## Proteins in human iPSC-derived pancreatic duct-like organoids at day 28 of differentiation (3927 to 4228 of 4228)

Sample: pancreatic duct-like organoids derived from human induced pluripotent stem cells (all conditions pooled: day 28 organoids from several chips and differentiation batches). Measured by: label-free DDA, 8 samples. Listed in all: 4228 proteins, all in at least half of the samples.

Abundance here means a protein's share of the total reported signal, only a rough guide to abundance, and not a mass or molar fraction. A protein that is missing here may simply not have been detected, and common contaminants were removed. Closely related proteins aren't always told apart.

| gene | protein | amount (ppm) | detected in |
| --- | --- | --- | --- |
| NUMB | Protein numb homolog | 4 | 8/8 |
| TMEM14C | Transmembrane protein 14C | 4 | 8/8 |
| CROT | Peroxisomal carnitine O-octanoyltransferase | 4 | 8/8 |
| AHCTF1 | Protein ELYS | 4 | 8/8 |
| PLEKHA6 | Pleckstrin homology domain-containing family A member 6 | 4 | 7/8 |
| ATXN2 | Ataxin-2 | 4 | 8/8 |
| HABP2 | Factor VII-activating protease | 4 | 5/8 |
| SENP3 | Sentrin-specific protease 3 | 4 | 7/8 |
| MTFR1L | Mitochondrial fission regulator 1-like | 4 | 8/8 |
| SMC4 | Structural maintenance of chromosomes protein 4 | 4 | 6/8 |
| DAPK3 | Death-associated protein kinase 3 | 3.9 | 8/8 |
| EFEMP1 | EGF-containing fibulin-like extracellular matrix protein 1 | 3.9 | 7/8 |
| DNAJB12 | DnaJ homolog subfamily B member 12 | 3.9 | 8/8 |
| UBL3 | Ubiquitin-like protein 3 | 3.9 | 8/8 |
| PRKCA | Protein kinase C alpha type | 3.9 | 8/8 |
| CTSF | Cathepsin F | 3.9 | 8/8 |
| ARHGEF10L | Rho guanine nucleotide exchange factor 10-like protein | 3.9 | 8/8 |
| CCZ1B | Vacuolar fusion protein CCZ1 homolog B | 3.9 | 8/8 |
| PHIP | PH-interacting protein | 3.9 | 7/8 |
| TMEM35B | Transmembrane protein 35B | 3.9 | 7/8 |
| ANKLE2 | Ankyrin repeat and LEM domain-containing protein 2 | 3.8 | 8/8 |
| MAZ | Myc-associated zinc finger protein | 3.8 | 6/8 |
| AKT2 | RAC-beta serine/threonine-protein kinase | 3.8 | 8/8 |
| METTL16 | RNA N(6)-adenosine-methyltransferase METTL16 | 3.8 | 8/8 |
| MROH1 | Maestro heat-like repeat-containing protein family member 1 | 3.8 | 8/8 |
| SDC4 | Syndecan-4 | 3.8 | 8/8 |
| MRPL33 | Large ribosomal subunit protein bL33m | 3.8 | 8/8 |
| BST1 | ADP-ribosyl cyclase/cyclic ADP-ribose hydrolase 2 | 3.8 | 8/8 |
| QTRT2 | Queuine tRNA-ribosyltransferase accessory subunit 2 | 3.8 | 8/8 |
| POLR3A | DNA-directed RNA polymerase III subunit RPC1 | 3.8 | 8/8 |
| GSDMD | Gasdermin-D | 3.8 | 8/8 |
| MED23 | Mediator of RNA polymerase II transcription subunit 23 | 3.7 | 8/8 |
| SMARCAD1 | SWI/SNF-related matrix-associated actin-dependent regulator of chromatin subfamily A containing DEAD/H box 1 | 3.7 | 7/8 |
| TMED8 | Protein TMED8 | 3.7 | 8/8 |
| TRIM56 | E3 ubiquitin-protein ligase TRIM56 | 3.7 | 6/8 |
| TDP2 | Tyrosyl-DNA phosphodiesterase 2 | 3.7 | 8/8 |
| INTS1 | Integrator complex subunit 1 | 3.7 | 8/8 |
| MICALL1 | MICAL-like protein 1 | 3.7 | 6/8 |
| FHIT | Bis(5'-adenosyl)-triphosphatase | 3.7 | 8/8 |
| BTAF1 | TATA-binding protein-associated factor 172 | 3.7 | 8/8 |
| QTRT1 | Queuine tRNA-ribosyltransferase catalytic subunit 1 | 3.7 | 8/8 |
| AVL9 | Late secretory pathway protein AVL9 homolog | 3.7 | 7/8 |
| KHNYN | Protein KHNYN | 3.7 | 8/8 |
| TMEM179B | Transmembrane protein 179B | 3.7 | 8/8 |
| PARS2 | Probable proline--tRNA ligase, mitochondrial | 3.7 | 6/8 |
| CCDC12 | Coiled-coil domain-containing protein 12 | 3.7 | 8/8 |
| LSG1 | Large subunit GTPase 1 homolog | 3.7 | 8/8 |
| TRIP13 | Pachytene checkpoint protein 2 homolog | 3.6 | 7/8 |
| CDHR2 | Cadherin-related family member 2 | 3.6 | 8/8 |
| CYP2C18 | Cytochrome P450 2C18 | 3.6 | 7/8 |
| NAGPA | N-acetylglucosamine-1-phosphodiester alpha-N-acetylglucosaminidase | 3.6 | 8/8 |
| SELENOO | Protein adenylyltransferase SelO, mitochondrial | 3.6 | 8/8 |
| TUBGCP3 | Gamma-tubulin complex component 3 | 3.6 | 7/8 |
| ZNF428 | Zinc finger protein 428 | 3.6 | 8/8 |
| METTL1 | tRNA (guanine-N(7)-)-methyltransferase | 3.6 | 8/8 |
| ARHGEF5 | Rho guanine nucleotide exchange factor 5 | 3.6 | 8/8 |
| IFIT5 | Interferon-induced protein with tetratricopeptide repeats 5 | 3.6 | 8/8 |
| HAX1 | HCLS1-associated protein X-1 | 3.6 | 8/8 |
| EXOSC1 | Exosome complex component CSL4 | 3.5 | 8/8 |
| AMDHD2 | N-acetylglucosamine-6-phosphate deacetylase | 3.5 | 7/8 |
| UBXN6 | UBX domain-containing protein 6 | 3.5 | 8/8 |
| EPB41L5 | Band 4.1-like protein 5 | 3.5 | 8/8 |
| VPS51 | Vacuolar protein sorting-associated protein 51 homolog | 3.5 | 7/8 |
| LYRM7 | Complex III assembly factor LYRM7 | 3.5 | 8/8 |
| IL1RN | Interleukin-1 receptor antagonist protein | 3.5 | 5/8 |
| TMEM201 | Transmembrane protein 201 | 3.5 | 8/8 |
| FYTTD1 | UAP56-interacting factor | 3.5 | 7/8 |
| CLDN4 | Claudin-4 | 3.4 | 8/8 |
| RB1 | Retinoblastoma-associated protein | 3.4 | 8/8 |
| FADS1 | Acyl-CoA (8-3)-desaturase | 3.4 | 8/8 |
| NOC4L | Nucleolar complex protein 4 homolog | 3.4 | 7/8 |
| TRIP11 | Thyroid receptor-interacting protein 11 | 3.4 | 7/8 |
| HLCS | Biotin--protein ligase | 3.4 | 8/8 |
| NCAPH | Condensin complex subunit 2 | 3.4 | 8/8 |
| RBKS | Ribokinase | 3.4 | 8/8 |
| ANXA8L1 | Annexin A8-like protein 1 | 3.4 | 6/8 |
| RILPL1 | RILP-like protein 1 | 3.3 | 8/8 |
| ANAPC1 | Anaphase-promoting complex subunit 1 | 3.3 | 6/8 |
| NCBP3 | Nuclear cap-binding protein subunit 3 | 3.3 | 6/8 |
| MARS2 | Methionine--tRNA ligase, mitochondrial | 3.3 | 8/8 |
| CCDC127 | Coiled-coil domain-containing protein 127 | 3.3 | 8/8 |
| TOM1L1 | TOM1-like protein 1 | 3.3 | 8/8 |
| CXXC5 | CXXC-type zinc finger protein 5 | 3.3 | 4/8 |
| PTPN6 | Tyrosine-protein phosphatase non-receptor type 6 | 3.3 | 8/8 |
| MMP15 | Matrix metalloproteinase-15 | 3.3 | 8/8 |
| ARMCX1 | Armadillo repeat-containing X-linked protein 1 | 3.3 | 8/8 |
| MRTFB | Myocardin-related transcription factor B | 3.3 | 7/8 |
| TLCD4 | TLC domain-containing protein 4 | 3.2 | 8/8 |
| CRADD | Death domain-containing protein CRADD | 3.2 | 7/8 |
| SDR16C5 | Epidermal retinol dehydrogenase 2 | 3.2 | 5/8 |
| MCAM | Cell surface glycoprotein MUC18 | 3.2 | 7/8 |
| BCS1L | Mitochondrial chaperone BCS1 | 3.2 | 8/8 |
| GSTT2B | Glutathione S-transferase theta-2B | 3.2 | 8/8 |
| OGFOD3 | 2-oxoglutarate and iron-dependent oxygenase domain-containing protein 3 | 3.2 | 6/8 |
| PPP6R2 | Serine/threonine-protein phosphatase 6 regulatory subunit 2 | 3.2 | 8/8 |
| PTPN2 | Tyrosine-protein phosphatase non-receptor type 2 | 3.2 | 8/8 |
| TRAPPC2B | Trafficking protein particle complex subunit 2B | 3.2 | 8/8 |
| RNF213 | E3 ubiquitin-protein ligase RNF213 | 3.2 | 7/8 |
| TACO1 | Translational activator of cytochrome c oxidase 1 | 3.2 | 8/8 |
| PIP4K2B | Phosphatidylinositol 5-phosphate 4-kinase type-2 beta | 3.1 | 8/8 |
| WDR37 | WD repeat-containing protein 37 | 3.1 | 8/8 |
| FAM83B | Protein FAM83B | 3.1 | 8/8 |
| PARP9 | Protein mono-ADP-ribosyltransferase PARP9 | 3.1 | 5/8 |
| SRPK2 | SRSF protein kinase 2 | 3.1 | 5/8 |
| SERPINB7 | Serpin B7 | 3.1 | 5/8 |
| DDX47 | Probable ATP-dependent RNA helicase DDX47 | 3.1 | 6/8 |
| PEG10 | Retrotransposon-derived protein PEG10 | 3.1 | 7/8 |
| CDC34 | Ubiquitin-conjugating enzyme E2 R1 | 3.1 | 6/8 |
| VPS37A | Vacuolar protein sorting-associated protein 37A | 3.1 | 8/8 |
| PEX19 | Peroxisomal biogenesis factor 19 | 3 | 8/8 |
| ANKRD17 | Ankyrin repeat domain-containing protein 17 | 3 | 6/8 |
| PDCL | Phosducin-like protein | 3 | 8/8 |
| KLK10 | Kallikrein-10 | 3 | 7/8 |
| SERPINE2 | Glia-derived nexin | 3 | 8/8 |
| STAU2 | Double-stranded RNA-binding protein Staufen homolog 2 | 3 | 8/8 |
| TCEAL4 | Transcription elongation factor A protein-like 4 | 3 | 8/8 |
| ENDOU | Uridylate-specific endoribonuclease | 3 | 5/8 |
| POGLUT2 | Protein O-glucosyltransferase 2 | 3 | 8/8 |
| TAF6 | Transcription initiation factor TFIID subunit 6 | 3 | 8/8 |
| PDCD11 | Protein RRP5 homolog | 2.9 | 6/8 |
| DVL3 | Segment polarity protein dishevelled homolog DVL-3 | 2.9 | 8/8 |
| VPS53 | Vacuolar protein sorting-associated protein 53 homolog | 2.9 | 7/8 |
| EHMT1 | Histone-lysine N-methyltransferase EHMT1 | 2.9 | 8/8 |
| ARID3B | AT-rich interactive domain-containing protein 3B | 2.9 | 7/8 |
| HELB | DNA helicase B | 2.9 | 8/8 |
| PRKD2 | Serine/threonine-protein kinase D2 | 2.9 | 8/8 |
| IGSF8 | Immunoglobulin superfamily member 8 | 2.9 | 8/8 |
| BRD3 | Bromodomain-containing protein 3 | 2.9 | 7/8 |
| ACOT1 | Acyl-coenzyme A thioesterase 1 | 2.9 | 8/8 |
| MPDZ | Multiple PDZ domain protein | 2.8 | 8/8 |
| HSPA6 | Heat shock 70 kDa protein 6 | 2.8 | 5/8 |
| PBX2 | Pre-B-cell leukemia transcription factor 2 | 2.8 | 6/8 |
| PARD3 | Partitioning defective 3 homolog | 2.8 | 8/8 |
| PPHLN1 | Periphilin-1 | 2.8 | 8/8 |
| KIF5C | Kinesin heavy chain isoform 5C | 2.8 | 6/8 |
| RTKN | Rhotekin | 2.8 | 7/8 |
| OGFOD1 | Prolyl 3-hydroxylase OGFOD1 | 2.8 | 6/8 |
| ZC3H15 | Zinc finger CCCH domain-containing protein 15 | 2.8 | 6/8 |
| SLC27A6 | Long-chain fatty acid transport protein 6 | 2.8 | 5/8 |
| BORCS6 | BLOC-1-related complex subunit 6 | 2.8 | 8/8 |
| VEZT | Vezatin | 2.8 | 6/8 |
| ZC2HC1A | Zinc finger C2HC domain-containing protein 1A | 2.8 | 7/8 |
| RDH10 | Retinol dehydrogenase 10 | 2.7 | 7/8 |
| IL1RAP | Interleukin-1 receptor accessory protein | 2.7 | 6/8 |
| KIAA1549 | UPF0606 protein KIAA1549 | 2.7 | 7/8 |
| LIMD2 | LIM domain-containing protein 2 | 2.7 | 4/8 |
| BCR | Breakpoint cluster region protein | 2.7 | 8/8 |
| POLD2 | DNA polymerase delta subunit 2 | 2.7 | 7/8 |
| DPP9 | Dipeptidyl peptidase 9 | 2.7 | 6/8 |
| FURIN | Furin | 2.6 | 5/8 |
| WNK1 | Serine/threonine-protein kinase WNK1 | 2.6 | 8/8 |
| TCF25 | Ribosome quality control complex subunit TCF25 | 2.6 | 8/8 |
| DPF2 | Zinc finger protein ubi-d4 | 2.6 | 8/8 |
| GGA2 | ADP-ribosylation factor-binding protein GGA2 | 2.6 | 6/8 |
| GTF2E2 | Transcription initiation factor IIE subunit beta | 2.6 | 7/8 |
| LTN1 | E3 ubiquitin-protein ligase listerin | 2.6 | 8/8 |
| CNPY2 | Protein canopy homolog 2 | 2.6 | 6/8 |
| ZMYM4 | Zinc finger MYM-type protein 4 | 2.5 | 7/8 |
| MSH3 | DNA mismatch repair protein Msh3 | 2.5 | 7/8 |
| ITGA4 | Integrin alpha-4 | 2.5 | 6/8 |
| SH2D4A | SH2 domain-containing protein 4A | 2.5 | 8/8 |
| WDR33 | pre-mRNA 3' end processing protein WDR33 | 2.5 | 7/8 |
| RING1 | E3 ubiquitin-protein ligase RING1 | 2.5 | 8/8 |
| INTS7 | Integrator complex subunit 7 | 2.5 | 8/8 |
| AGPAT1 | 1-acyl-sn-glycerol-3-phosphate acyltransferase alpha | 2.5 | 8/8 |
| KCT2 | Keratinocyte-associated transmembrane protein 2 | 2.4 | 8/8 |
| NDC1 | Nucleoporin NDC1 | 2.4 | 8/8 |
| TUFT1 | Tuftelin | 2.4 | 7/8 |
| ATPAF1 | ATP synthase mitochondrial F1 complex assembly factor 1 | 2.4 | 8/8 |
| WIZ | Protein Wiz | 2.4 | 7/8 |
| TACC1 | Transforming acidic coiled-coil-containing protein 1 | 2.4 | 7/8 |
| UGT1A4 | UDP-glucuronosyltransferase 1A4 | 2.4 | 8/8 |
| EPHA2 | Ephrin type-A receptor 2 | 2.4 | 7/8 |
| UGT2B4 | UDP-glucuronosyltransferase 2B4 | 2.4 | 8/8 |
| LSM5 | U6 snRNA-associated Sm-like protein LSm5 | 2.4 | 4/8 |
| GIT2 | ARF GTPase-activating protein GIT2 | 2.4 | 6/8 |
| TPST1 | Protein-tyrosine sulfotransferase 1 | 2.4 | 7/8 |
| B4GALT7 | Beta-1,4-galactosyltransferase 7 | 2.4 | 8/8 |
| CLN6 | Ceroid-lipofuscinosis neuronal protein 6 | 2.3 | 4/8 |
| VWA1 | von Willebrand factor A domain-containing protein 1 | 2.3 | 8/8 |
| TRAF4 | TNF receptor-associated factor 4 | 2.3 | 7/8 |
| CNOT3 | CCR4-NOT transcription complex subunit 3 | 2.3 | 8/8 |
| ARFGEF2 | Brefeldin A-inhibited guanine nucleotide-exchange protein 2 | 2.3 | 5/8 |
| EHBP1 | EH domain-binding protein 1 | 2.3 | 7/8 |
| PIP4K2A | Phosphatidylinositol 5-phosphate 4-kinase type-2 alpha | 2.3 | 5/8 |
| WFDC12 | WAP four-disulfide core domain protein 12 | 2.3 | 7/8 |
| GTPBP10 | GTP-binding protein 10 | 2.2 | 7/8 |
| PES1 | Pescadillo homolog | 2.2 | 7/8 |
| PKD2 | Polycystin-2 | 2.2 | 6/8 |
| CACUL1 | CDK2-associated and cullin domain-containing protein 1 | 2.2 | 6/8 |
| PDZK1 | Na(+)/H(+) exchange regulatory cofactor NHE-RF3 | 2.2 | 8/8 |
| ADH7 | All-trans-retinol dehydrogenase [NAD(+)] ADH7 | 2.2 | 4/8 |
| PARG | Poly(ADP-ribose) glycohydrolase | 2.2 | 7/8 |
| HNF4A | Hepatocyte nuclear factor 4-alpha | 2.2 | 8/8 |
| BRAT1 | Integrator complex assembly factor BRAT1 | 2.2 | 6/8 |
| APIP | Methylthioribulose-1-phosphate dehydratase | 2.2 | 8/8 |
| RARS2 | Probable arginine--tRNA ligase, mitochondrial | 2.1 | 7/8 |
| IDS | Iduronate 2-sulfatase | 2.1 | 8/8 |
| DHX38 | Pre-mRNA-splicing factor ATP-dependent RNA helicase PRP16 | 2.1 | 7/8 |
| SERPINA3 | Alpha-1-antichymotrypsin | 2.1 | 8/8 |
| TERF2IP | Telomeric repeat-binding factor 2-interacting protein 1 | 2.1 | 7/8 |
| SDE2 | Splicing regulator SDE2 | 2.1 | 7/8 |
| GTPBP4 | GTP-binding protein 4 | 2.1 | 6/8 |
| TJP3 | Tight junction protein ZO-3 | 2.1 | 8/8 |
| DIMT1 | Dimethyladenosine transferase | 2.1 | 7/8 |
| RPAP1 | RNA polymerase II-associated protein 1 | 2 | 7/8 |
| ZNG1C | Zinc-regulated GTPase metalloprotein activator 1C | 2 | 5/8 |
| HMGN5 | High mobility group nucleosome-binding domain-containing protein 5 | 2 | 8/8 |
| BSDC1 | BSD domain-containing protein 1 | 2 | 5/8 |
| MALSU1 | Mitochondrial assembly of ribosomal large subunit protein 1 | 2 | 8/8 |
| RHOC | Rho-related GTP-binding protein RhoC | 2 | 5/8 |
| VPS50 | Syndetin | 2 | 6/8 |
| CNOT6 | CCR4-NOT transcription complex subunit 6 | 2 | 8/8 |
| RRP12 | RRP12-like protein | 2 | 8/8 |
| CIAO2A | Cytosolic iron-sulfur assembly component 2A | 2 | 6/8 |
| ANAPC7 | Anaphase-promoting complex subunit 7 | 1.9 | 8/8 |
| CASP9 | Caspase-9 | 1.9 | 8/8 |
| CCDC93 | Coiled-coil domain-containing protein 93 | 1.9 | 5/8 |
| SCFD2 | Sec1 family domain-containing protein 2 | 1.9 | 8/8 |
| ZC3H11A | Zinc finger CCCH domain-containing protein 11A | 1.9 | 4/8 |
| TMEM209 | Transmembrane protein 209 | 1.9 | 7/8 |
| QPCT | Glutaminyl-peptide cyclotransferase | 1.8 | 4/8 |
| UNC13B | Protein unc-13 homolog B | 1.8 | 6/8 |
| NAB2 | NGFI-A-binding protein 2 | 1.8 | 5/8 |
| ZNF346 | Zinc finger protein 346 | 1.8 | 5/8 |
| PNPLA8 | Calcium-independent phospholipase A2-gamma | 1.8 | 8/8 |
| KIF1C | Kinesin-like protein KIF1C | 1.7 | 5/8 |
| TBP | TATA-box-binding protein | 1.7 | 5/8 |
| WAPL | Wings apart-like protein homolog | 1.7 | 5/8 |
| TAMM41 | Phosphatidate cytidylyltransferase, mitochondrial | 1.7 | 5/8 |
| FUT8 | Alpha-(1,6)-fucosyltransferase | 1.7 | 4/8 |
| APOBEC3B | DNA dC->dU-editing enzyme APOBEC-3B | 1.7 | 6/8 |
| PDLIM2 | PDZ and LIM domain protein 2 | 1.7 | 6/8 |
| BBOX1 | Gamma-butyrobetaine dioxygenase | 1.7 | 5/8 |
| KLK5 | Kallikrein-5 | 1.7 | 7/8 |
| VHL | von Hippel-Lindau disease tumor suppressor | 1.7 | 6/8 |
| DTNB | Dystrobrevin beta | 1.7 | 5/8 |
| SDR39U1 | Epimerase family protein SDR39U1 | 1.7 | 4/8 |
| CDK6 | Cyclin-dependent kinase 6 | 1.6 | 5/8 |
| TBC1D10B | TBC1 domain family member 10B | 1.6 | 6/8 |
| MAGI1 | Membrane-associated guanylate kinase, WW and PDZ domain-containing protein 1 | 1.6 | 7/8 |
| PARN | Poly(A)-specific ribonuclease PARN | 1.6 | 5/8 |
| CDC42EP4 | Cdc42 effector protein 4 | 1.6 | 4/8 |
| BICD2 | Protein bicaudal D homolog 2 | 1.6 | 8/8 |
| UGGT2 | UDP-glucose:glycoprotein glucosyltransferase 2 | 1.6 | 7/8 |
| ZFPM1 | Zinc finger protein ZFPM1 | 1.6 | 5/8 |
| RELL1 | RELT-like protein 1 | 1.5 | 6/8 |
| MRPL40 | Large ribosomal subunit protein mL40 | 1.5 | 7/8 |
| TAF4 | Transcription initiation factor TFIID subunit 4 | 1.5 | 6/8 |
| PML | Protein PML | 1.5 | 5/8 |
| SPATS2 | Spermatogenesis-associated serine-rich protein 2 | 1.5 | 5/8 |
| PSMG2 | Proteasome assembly chaperone 2 | 1.5 | 8/8 |
| ACAD10 | Acyl-CoA dehydrogenase family member 10 | 1.5 | 5/8 |
| NIPBL | Nipped-B-like protein | 1.4 | 4/8 |
| CHST9 | Carbohydrate sulfotransferase 9 | 1.4 | 8/8 |
| GBP6 | Guanylate-binding protein 6 | 1.4 | 4/8 |
| MDC1 | Mediator of DNA damage checkpoint protein 1 | 1.4 | 5/8 |
| GPSM1 | G-protein-signaling modulator 1 | 1.4 | 4/8 |
| NELFE | Negative elongation factor E | 1.4 | 4/8 |
| SCG2 | Secretogranin-2 | 1.4 | 4/8 |
| CHD2 | Chromodomain-helicase-DNA-binding protein 2 | 1.4 | 4/8 |
| NISCH | Nischarin | 1.4 | 4/8 |
| FNDC3A | Fibronectin type-III domain-containing protein 3A | 1.4 | 4/8 |
| ZFP36L2 | mRNA decay activator protein ZFP36L2 | 1.4 | 5/8 |
| TASOR | Protein TASOR | 1.4 | 4/8 |
| ARAF | Serine/threonine-protein kinase A-Raf | 1.3 | 8/8 |
| STK38 | Serine/threonine-protein kinase 38 | 1.3 | 5/8 |
| ABHD4 | (Lyso)-N-acylphosphatidylethanolamine lipase | 1.3 | 6/8 |
| SIRT2 | NAD-dependent protein deacetylase sirtuin-2 | 1.3 | 6/8 |
| TRIM3 | Tripartite motif-containing protein 3 | 1.3 | 6/8 |
| CNNM3 | Metal transporter CNNM3 | 1.3 | 5/8 |
| BIN3 | Bridging integrator 3 | 1.2 | 6/8 |
| SLC4A2 | Anion exchange protein 2 | 1.2 | 6/8 |
| TAF8 | Transcription initiation factor TFIID subunit 8 | 1.2 | 5/8 |
| RABL2B | Rab-like protein 2B | 1.2 | 8/8 |
| RALGAPA2 | Ral GTPase-activating protein subunit alpha-2 | 1.2 | 6/8 |
| LRCH4 | Leucine-rich repeat and calponin homology domain-containing protein 4 | 1.1 | 4/8 |
| DHPS | Deoxyhypusine synthase | 1.1 | 5/8 |
| RMND5A | E3 ubiquitin-protein transferase RMND5A | 1.1 | 6/8 |
| TCEAL5 | Transcription elongation factor A protein-like 5 | 1.1 | 4/8 |
| CYB5R2 | NADH-cytochrome b5 reductase 2 | 1.1 | 7/8 |
| RBPJ | Recombining binding protein suppressor of hairless | 1 | 4/8 |
| WDR48 | WD repeat-containing protein 48 | 1 | 7/8 |
| SUZ12 | Polycomb protein SUZ12 | 1 | 6/8 |
| MMP24OS | Protein MMP24OS | 0.92 | 4/8 |
| THNSL1 | Threonine synthase-like 1 | 0.92 | 5/8 |
| CROCC | Rootletin | 0.92 | 6/8 |
| ARSF | Arylsulfatase F | 0.9 | 4/8 |
| CBL | E3 ubiquitin-protein ligase CBL | 0.84 | 4/8 |
| UPP1 | Uridine phosphorylase 1 | 0.83 | 5/8 |
| DHX16 | Pre-mRNA-splicing factor ATP-dependent RNA helicase DHX16 | 0.81 | 4/8 |
| ARHGAP5 | Rho GTPase-activating protein 5 | 0.75 | 4/8 |
| MED27 | Mediator of RNA polymerase II transcription subunit 27 | 0.74 | 4/8 |
| SPECC1 | Cytospin-B | 0.72 | 5/8 |
| HECTD3 | E3 ubiquitin-protein ligase HECTD3 | 0.67 | 4/8 |
| POGK | Pogo transposable element with KRAB domain | 0.57 | 5/8 |
| PRSS23 | Serine protease 23 | 0.57 | 5/8 |
| TOP2A | DNA topoisomerase 2-alpha | 0.57 | 4/8 |
| MRPS2 | Small ribosomal subunit protein uS2m | 0.54 | 4/8 |
| ARFGEF3 | Brefeldin A-inhibited guanine nucleotide-exchange protein 3 | 0.52 | 4/8 |
| METTL15 | 12S rRNA N(4)-cytidine methyltransferase METTL15 | 0.35 | 5/8 |
| PKN1 | Serine/threonine-protein kinase N1 | 0.35 | 4/8 |